**Chlamydomonas reinhardtii CP12 deletion mutant compared with wild type at high CO2**

A Chlamydomonas reinhardtii strain lacking CP12 was compared with its wild-type parent, both grown photoautotrophically at 2% CO2. CP12 is a small, intrinsically disordered chloroplast protein that binds phosphoribulokinase and GAPDH, inactivating them in the dark and helping to stabilise phosphoribulokinase. Phosphoribulokinase regenerates ribulose-1,5-bisphosphate, the substrate of Rubisco.

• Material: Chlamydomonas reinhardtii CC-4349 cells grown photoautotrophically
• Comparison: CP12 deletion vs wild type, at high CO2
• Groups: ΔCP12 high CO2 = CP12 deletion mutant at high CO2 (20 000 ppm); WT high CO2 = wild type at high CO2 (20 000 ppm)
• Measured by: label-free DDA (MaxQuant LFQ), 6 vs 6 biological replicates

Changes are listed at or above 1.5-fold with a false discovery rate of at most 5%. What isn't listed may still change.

Of 2744 proteins compared, 13 were higher and 15 lower in “ΔCP12 high CO2” than in “WT high CO2”.

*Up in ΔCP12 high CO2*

| gene | protein name | fold change | same direction in |
| --- | --- | --- | --- |
| CHLRE_13g567950v5 | Glucose-1-phosphate adenylyltransferase | 57-fold | 6/6 |
| CHLRE_10g445050v5 | RCK C-terminal domain-containing protein | 4-fold | 2/2 |
| CHLRE_17g725750v5 | TROVE domain-containing protein | 3-fold | 5/5 |
| CHLRE_06g284900v5 | Peptidyl-prolyl cis-trans isomerase | 2.9-fold | 6/6 |
| Cre03.g188250_4532.1.p |  | 2.7-fold | 6/6 |
| CHLRE_16g688550v5 | Uncharacterized protein | 2.3-fold | 6/6 |
| CHLRE_13g607450v5 | Dihydroxyacetone kinase | 2.1-fold | 6/6 |
| CHLRE_15g641000v5 | RanBD1 domain-containing protein | 1.9-fold | 5/5 |
| CHLRE_02g095200v5 | ABC transporter domain-containing protein | 1.8-fold | 5/5 |
| CHLRE_16g680454v5 | Uncharacterized protein | 1.7-fold | 6/6 |
| CHLRE_13g569350v5 | Flavanone 4-reductase | 1.7-fold | 6/6 |
| CHLRE_02g090850v5 | Clp R domain-containing protein | 1.7-fold | 6/6 |
| CHLRE_10g444700v5 | 1,4-alpha-glucan branching enzyme | 1.6-fold | 6/6 |

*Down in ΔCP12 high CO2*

| gene name | description | fold change | same direction in |
| --- | --- | --- | --- |
| CHLRE_16g650600v5 | Tyrosine-protein kinase ephrin type A/B receptor-like domain-containing protein | 6.3-fold | 4/4 |
| CHLRE_06g250902v5 | methionine synthase | 4.8-fold | 6/6 |
| CHLRE_08g380250v5 | CP12 domain-containing protein | 3.8-fold | 3/3 |
| CHLRE_09g390615v5 | Fungal lipase-type domain-containing protein | 3-fold | 6/6 |
| CHLRE_01g040300v5 | catechol O-methyltransferase | 2.7-fold | 4/4 |
| FAP9 | Intraflagellar transport protein 22 | 2.5-fold | 3/3 |
| CHLRE_03g145647v5 | Uncharacterized protein | 2.4-fold | 6/6 |
| CHLRE_09g403900v5 | HNH nuclease domain-containing protein | 2.1-fold | 6/6 |
| Cre06.g275900_4532.1.p |  | 2.1-fold | 5/5 |
| CHLRE_03g171100v5 | Uncharacterized protein | 1.9-fold | 6/6 |
| PRKA | Phosphoribulokinase, chloroplastic | 1.8-fold | 6/6 |
| CHLRE_03g145507v5 | Uncharacterized protein | 1.8-fold | 6/6 |
| CHLRE_02g102450v5 | Uncharacterized protein | 1.8-fold | 6/6 |
| CHLRE_12g498550v5 | Magnesium-protoporphyrin IX methyltransferase C-terminal domain-containing protein | 1.7-fold | 6/6 |
| CHLRE_14g625500v5 | Uncharacterized protein | 1.7-fold | 4/4 |

The CP12 domain-containing protein and phosphoribulokinase are both lower in the mutant, consistent with CP12 stabilising phosphoribulokinase. A subunit of ADP-glucose pyrophosphorylase, the enzyme that commits carbon to starch, is strongly higher, along with a starch branching enzyme. The mutant was made by gene deletion with a selectable marker, so some differences may reflect the mutant line rather than CP12 loss itself.